Title: POMP Proteasome maturation protein, Homo sapiens [Q9Y244] (entries 1 to 205 of 411)

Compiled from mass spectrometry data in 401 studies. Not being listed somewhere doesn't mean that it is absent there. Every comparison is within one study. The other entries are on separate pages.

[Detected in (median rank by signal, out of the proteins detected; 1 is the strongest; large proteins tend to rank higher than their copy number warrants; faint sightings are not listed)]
- cultured cancer cells	no. 790 of 8300 (1 study)
- HL-60 cells	no. 860 of 5400 (5 studies, 630 to 1600)
- Mono-Mac-6 cells	no. 1100 of 6000 (1 study)
- MM6 cells	no. 1300 of 5900 (1 study)
- Jurkat cells	no. 1300 of 5900 (18 studies, middle half 960 to 1800)
- SKOV3-IP1 cells	no. 1400 of 6300 (1 study)
- NB4 cells	no. 1400 of 6000 (1 study)
- PLB-985 cells	no. 1600 of 5900 (1 study)
- H460 cells	no. 1700 of 6500 (1 study)
- SK-BR-3 cells	no. 1400 of 4500 (2 studies, 1300 to 1500)
- HT-29 cells	no. 1900 of 7500 (5 studies, 1300 to 2400)
- bone marrow reticulocytes	no. 910 of 1700 (1 study)
- Kasumi-1 cells	no. 1500 of 4500 (2 studies, 920 to 2000)
- JJN-3 cells	no. 2000 of 8400 (1 study)
- jejunal enteroids	no. 1900 of 6700 (1 study)
- MOLT-4 cells	no. 1700 of 5600 (2 studies, 1300 to 2100)
- EBC-1 cells	no. 1600 of 5000 (2 studies, 1500 to 1700)
- reticulocytes	no. 780 of 1200 (1 study)
- T2 cells	no. 1600 of 4700 (1 study)
- SW480 cells	no. 2000 of 7200 (6 studies, 880 to 3400)
- HFFF-TERT fibroblasts (Homo sapiens with human cytomegalovirus)	no. 1800 of 5800 (1 study)
- A2780 cells	no. 1800 of 6100 (4 studies, 750 to 3300)
- HCT116 cells	no. 1700 of 4900 (31 studies, middle half 1500 to 2100)
- H1792 cells	no. 1300 of 2900 (1 study)
- HCC1937 cells	no. 1500 of 4100 (1 study)
- HMEC-1 cells	no. 1400 of 3300 (1 study)
- lymphoma cell lines	no. 2300 of 9100 (1 study)
- K562 cells	no. 1900 of 5800 (19 studies, middle half 1400 to 3100)
- DLD-1 cells	no. 2500 of 8900 (3 studies, 1300 to 3500)
- IMR-90 cells	no. 2200 of 7500 (1 study)
- OE19 cells	no. 1500 of 3200 (1 study)
- RERF-LC-KJ cells	no. 1500 of 3300 (1 study)
- Huh7 cells (Homo sapiens with Severe acute respiratory syndrome coronavirus 2)	no. 1800 of 4200 (1 study)
- KG-1 cells	no. 2100 of 6000 (1 study)
- cholangiocytes	no. 2400 of 7500 (1 study)
- SK-N-BE(2) cells	no. 2400 of 7600 (1 study)
- LOUCY cells	no. 1700 of 3600 (1 study)
- PL-21 cells	no. 2100 of 5700 (1 study)
- SUP-T1 cells	no. 1500 of 2700 (2 studies, 1200 to 1800)
- SQ20B cells	no. 1700 of 3200 (1 study)
- 786-O cells	no. 1400 of 2200 (1 study)
- OCI cells	no. 1600 of 2900 (1 study)
- OCI-AML2 cells	no. 2300 of 6100 (1 study)
- HaCaT cells	no. 2900 of 9000 (2 studies, 2600 to 3100)
- NB1 cells	no. 2800 of 8300 (2 studies, 2500 to 3100)
- SIG-M5 cells	no. 2300 of 5800 (1 study)
- T-ALL cells	no. 2600 of 7500 (1 study)
- testis	no. 2400 of 5700 (1 study)
- T47D cells	no. 2000 of 3800 (3 studies, 1400 to 3600)
- colon cancer cells	no. 2500 of 6100 (1 study)
- OMM2.5 cells	no. 1800 of 3400 (1 study)
- HSB-2 cells	no. 1900 of 3300 (1 study)
- ChiPS4 cells	no. 2000 of 3900 (1 study)
- trophoblast stem cells	no. 2200 of 4400 (1 study)
- HMy2.C1R cells	no. 2900 of 7700 (1 study)
- Ramos cells	no. 2500 of 5500 (4 studies, 1500 to 3300)
- H1299 cells	no. 2800 of 7300 (3 studies, 2200 to 4200)
- MM.1S cells	no. 2500 of 5900 (7 studies, 1900 to 3700)
- HD-MB03 cells	no. 2200 of 4300 (2 studies, 2100 to 2300)
- NIH:OVCAR-3 cells	no. 2300 of 4900 (1 study)
- SD-1 cells	no. 2500 of 5700 (1 study)
- KG-1a cells	no. 2600 of 6000 (1 study)
- Mast97 cells	no. 3100 of 8700 (1 study)
- pancreatic cancer cell lines	no. 2000 of 3500 (1 study)
- PEER cells	no. 2000 of 3400 (1 study)
- A549-ACE2 cells (Homo sapiens with Severe acute respiratory syndrome-related coronavirus)	no. 2600 of 5700 (1 study)
- Merkel cell carcinoma xenograft tumor (Homo sapiens with Mus musculus)	no. 3500 of 11000 (1 study)
- U937 cells	no. 2500 of 5400 (4 studies, 1900 to 5000)
- MV4-11 cells	no. 2800 of 6700 (5 studies, 1000 to 3000)
- UT-7 cells	no. 2600 of 5900 (1 study)
- blastocyst	no. 2600 of 5800 (1 study)
- RC-K8 cells	no. 3100 of 7800 (1 study)
- Caki-1 cells	no. 2000 of 3400 (1 study)
- T24 cells	no. 2700 of 5700 (3 studies, 1500 to 4100)
- MFM223 and MDA-MB-231 cells	no. 2900 of 6900 (1 study)
- SUM159PT cells	no. 2700 of 6000 (4 studies, 1600 to 3500)
- leukemic stem/progenitor cells	no. 3200 of 7800 (1 study)
- MCF10A cells	no. 3300 of 8400 (2 studies, 3000 to 3600)
- SNU-C5 cells	no. 3200 of 8000 (1 study)
- keratinocytes	no. 2100 of 3300 (1 study)
- iPS cells	no. 2400 of 4300 (3 studies, 2000 to 2700)
- induced pluripotent stem cells	no. 3200 of 7700 (10 studies, middle half 2400 to 4100)
- SNU-C5 cells (Homo sapiens with Escherichia coli)	no. 3500 of 9100 (1 study)
- HEK293T cells	no. 3000 of 7000 (13 studies, middle half 2300 to 4100)
- cancer cell lines	no. 3000 of 6900 (2 studies, 2700 to 3400)
- LNCaP AI cells	no. 3000 of 6700 (1 study)
- SW620 cells	no. 3000 of 6500 (3 studies, 2300 to 3100)
- P12-ICHIKAWA cells	no. 2100 of 3300 (1 study)
- MelJuSo cells	no. 3000 of 6700 (1 study)
- EOL-1 cells	no. 2800 of 5900 (1 study)
- SK-OV-3 cells	no. 2300 of 3900 (5 studies, 580 to 3200)
- HT-1080 cells	no. 3400 of 8500 (2 studies, 1900 to 5000)
- H4 cells	no. 2700 of 5100 (1 study)
- iPSC-derived macrophages	no. 3600 of 9100 (1 study)
- UM-UC-3 cells	no. 2700 of 5200 (1 study)
- jejunal mucosa	no. 3000 of 6400 (1 study)
- THP-1 macrophages	no. 3200 of 7100 (1 study)
- OVCAR-3 cells	no. 3200 of 7300 (3 studies, 1400 to 5000)
- BeWo b30 cells	no. 2400 of 4000 (1 study)
- SCC61 cells	no. 2200 of 3300 (1 study)
- A1847 cells	no. 2500 of 4400 (1 study)
- MIA PaCa-2 cells	no. 3000 of 6100 (6 studies, 2400 to 4900)
- MOLM-13 cells	no. 2900 of 5800 (3 studies, 890 to 3300)
- DU145 cells	no. 3000 of 6200 (2 studies, 2900 to 3100)
- ALL-SIL cells	no. 2200 of 3300 (1 study)
- iPSC-derived myoblasts	no. 2900 of 5700 (1 study)
- OVCAR-8 cells	no. 3000 of 6300 (2 studies, 3000 to 3100)
- SCaBER cells	no. 2800 of 5400 (1 study)
- embryonic stem cells	no. 3500 of 8100 (4 studies, 1300 to 4300)
- gastric cancer cell lines	no. 3300 of 7500 (1 study)
- colorectal cancer organoids	no. 3100 of 6300 (2 studies, 2900 to 3200)
- OCI-AML3 cells	no. 2800 of 5100 (2 studies, 2700 to 2800)
- NCI-H1650 cells	no. 2300 of 3300 (1 study)
- A549 cells (Homo sapiens with Severe acute respiratory syndrome coronavirus 2)	no. 2700 of 4500 (1 study)
- HEK293 cells	no. 3500 of 7700 (9 studies, middle half 3300 to 4300)
- RS4;11 cells	no. 3000 of 5800 (1 study)
- MDA-MB-415 cells	no. 2600 of 4000 (1 study)
- stem cell-derived cerebral organoids	no. 3000 of 5600 (1 study)
- SK-MEL-239 cells	no. 2800 of 4700 (1 study)
- A549-ACE2 cells (Homo sapiens with Severe acute respiratory syndrome coronavirus 2)	no. 3000 of 5400 (2 studies, 2500 to 3500)
- A549-ACE2 cells	no. 3000 of 5400 (2 studies, 2800 to 3200)
- skin organoid epidermis	no. 3400 of 7100 (1 study)
- HAP1 cells	no. 3400 of 7100 (8 studies, middle half 2900 to 4100)
- monocyte-derived macrophages	no. 3100 of 5800 (1 study)
- hESC-derived organoids	no. 3500 of 7200 (1 study)
- BT-20 cells	no. 3300 of 6000 (2 studies, 2000 to 4500)
- dental pulp stem cells	no. 2800 of 4400 (1 study)
- OCI-Ly1 cells	no. 3700 of 7900 (1 study)
- SaOS-2 cells	no. 3500 of 7000 (1 study)
- JHOC-5 cells	no. 3000 of 5100 (1 study)
- aortic endothelial cells	no. 3900 of 8600 (1 study)
- NCI-H929 cells	no. 3900 of 8500 (1 study)
- AMO-1 cells	no. 2700 of 3900 (2 studies, 1800 to 3500)
- MCF-7 cells	no. 3600 of 7000 (8 studies, middle half 3000 to 3900)
- HPAC cells	no. 3400 of 6100 (1 study)
- HPAF-II cells	no. 3100 of 4900 (1 study)
- prostate cancer cells	no. 3300 of 5800 (2 studies, 1400 to 5300)
- SNU-423 cells	no. 3500 of 6600 (1 study)
- BJ-5ta cells	no. 3500 of 6400 (1 study)
- A375R cells	no. 3300 of 5600 (1 study)
- KMS-34 cells	no. 3000 of 4700 (1 study)
- 1BR3-hTERT cells	no. 3800 of 7400 (1 study)
- head and neck squamous cell carcinoma tumor	no. 4200 of 9200 (1 study)
- OCI-AML5 cells	no. 3400 of 5900 (1 study)
- HEL92.1.7 cells	no. 3400 of 5800 (1 study)
- GAMG cells	no. 3700 of 7000 (2 studies, 3300 to 4100)
- iPSC-derived cardiomyocyte differentiation culture	no. 2900 of 4400 (1 study)
- LNCaP cells	no. 3600 of 6600 (3 studies, 3100 to 3900)
- OV81.2 cells	no. 3800 of 7200 (1 study)
- LM3 cells	no. 3200 of 5300 (1 study)
- OE33 cells	no. 3300 of 5500 (1 study)
- mesenchymal stem cells	no. 3800 of 7200 (2 studies, 3400 to 4200)
- A549-hACE2 cells	no. 3700 of 6700 (1 study)
- BT-474 cells	no. 4000 of 8000 (2 studies, 3900 to 4200)
- brain endothelial cells	no. 4200 of 8500 (1 study)
- A549 cells	no. 3800 of 7100 (12 studies, middle half 3300 to 4300)
- dermal fibroblasts	no. 3600 of 6300 (2 studies, 2100 to 5100)
- umbilical vein endothelial cells	no. 3700 of 6500 (1 study)
- NT2-D1 cells	no. 3200 of 4800 (1 study)
- Panc-1 cells	no. 3700 of 6600 (5 studies, 2900 to 4000)
- GP2d cells	no. 3600 of 6200 (1 study)
- A549-hACE2 cells (Homo sapiens with Severe acute respiratory syndrome coronavirus 2)	no. 3800 of 6700 (1 study)
- LS1034 cells	no. 4100 of 7900 (1 study)
- iPSC-derived astrocytes (Homo sapiens with JC polyomavirus)	no. 4000 of 7600 (1 study)
- A549 cells (Homo sapiens with Simian adenovirus Y25 with Severe acute respiratory syndrome coronavirus 2)	no. 3700 of 6400 (1 study)
- iPSC-derived cardiomyocytes	no. 4400 of 8800 (2 studies, 4200 to 4500)
- NCI-H2030 cells	no. 3500 of 5600 (2 studies, 3100 to 3900)
- MDA-MB-231 cells	no. 3700 of 6100 (8 studies, middle half 2900 to 4200)
- VCaP cells	no. 3700 of 6300 (2 studies, 2800 to 4700)
- 1321N1 cells	no. 4900 of 11000 (1 study)
- iPSC-derived retinal pigment epithelium	no. 4100 of 7600 (1 study)
- glioblastoma	no. 4300 of 8300 (2 studies, 4100 to 4400)
- U2OS cells	no. 4100 of 7600 (7 studies, 2100 to 4900)
- QBI-293 cells	no. 4000 of 7000 (1 study)
- pericytes (Homo sapiens with Human immunodeficiency virus 1 with Severe acute respiratory syndrome coronavirus 2)	no. 3800 of 6500 (1 study)
- BT40 cells	no. 3200 of 4600 (1 study)
- stem cell-derived islets	no. 3300 of 4700 (1 study)
- HPNE cells	no. 3400 of 4900 (1 study)
- jejunal enterocytes	no. 3800 of 6200 (1 study)
- pancreatic cancer cells	no. 4000 of 7000 (2 studies, 4000 to 4100)
- Caco-2 cells (Homo sapiens with Severe acute respiratory syndrome coronavirus 2)	no. 3800 of 6100 (2 studies, 2600 to 4900)
- PC-3 cells	no. 4200 of 7500 (4 studies, 2400 to 4500)
- cancer-associated fibroblasts	no. 3800 of 6400 (1 study)
- lung endothelial cells	no. 4400 of 8500 (1 study)
- colon goblet cells	no. 4000 of 6800 (1 study)
- pancreatic tumor	no. 4400 of 8200 (2 studies, 4200 to 4600)
- A375 cells	no. 3900 of 6500 (6 studies, 2100 to 5000)
- pericytes (Homo sapiens with Severe acute respiratory syndrome coronavirus 2)	no. 3900 of 6500 (1 study)
- SW1463 cells	no. 4500 of 8600 (1 study)
- kidney endothelial cells	no. 4500 of 8500 (1 study)
- AsPC-1 cells	no. 4000 of 6700 (1 study)
- fibroblasts	no. 4000 of 6800 (3 studies, 1100 to 4500)
- fibroblasts (Homo sapiens with Human betaherpesvirus 5)	no. 4100 of 6900 (1 study)
- iPSC-derived microglia	no. 4000 of 6500 (1 study)
- HUVEC	no. 4700 of 8900 (2 studies, 4500 to 4800)
- MCF7 and T47D cells	no. 4300 of 7400 (1 study)
- blood outgrowth endothelial cells	no. 4500 of 8300 (1 study)
- RKO cells	no. 4200 of 7100 (4 studies, 3900 to 4500)
- Caco-2 cells	no. 3800 of 5800 (2 studies, 2800 to 4800)
- endothelial colony forming cells	no. 4600 of 8300 (1 study)
- bone marrow plasma cells	no. 3900 of 5900 (1 study)
- liver endothelial cells	no. 4600 of 8400 (1 study)
- THP-1 macrophages (Homo sapiens with Vaccinia virus)	no. 4300 of 7200 (1 study)
- cardiac endothelial cells	no. 4600 of 8400 (1 study)
- sperm	no. 4000 of 6300 (2 studies, 2700 to 5300)